# Zbtb25 – Zinc finger and BTB domain-containing protein 25 in Mus musculus

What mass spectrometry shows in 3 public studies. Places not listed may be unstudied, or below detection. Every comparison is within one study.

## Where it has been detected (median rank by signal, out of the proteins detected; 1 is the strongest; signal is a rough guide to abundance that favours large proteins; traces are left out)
- cultured microglia; #4600 of 7000 (1 study)

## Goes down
- Myc knockout vs control [splenic follicular B cells from mice, sorted and activated in culture with anti-IgM and IL-4 for 24 h]: 2x (n=3)

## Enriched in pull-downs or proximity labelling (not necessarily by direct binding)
- Zbtb2-FLAG pull-down vs untagged wild-type control pull-down [anti-FLAG pull-downs from nuclear lysates of mouse E14 embryonic stem cells grown in serum-LIF for 48 h]: quantified only in Zbtb2-FLAG (n=3)
- tagged Zbtb2 pull-down vs no-bait control pull-down [streptavidin pull-downs from nuclear lysates of mouse TNG-A embryonic stem cells with BirA]: quantified only in Zbtb2 bait (n=3)